SiE 22:6

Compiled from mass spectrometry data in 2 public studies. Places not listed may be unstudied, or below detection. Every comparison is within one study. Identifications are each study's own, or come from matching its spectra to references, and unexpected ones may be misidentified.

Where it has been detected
blood serum (Rattus norvegicus)	1 study
blood plasma (Rattus norvegicus)	1 study

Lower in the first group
8 weeks of endurance treadmill training vs 8 weeks sedentary control [blood plasma of adult male F344 rats]: 1.7× (n=5)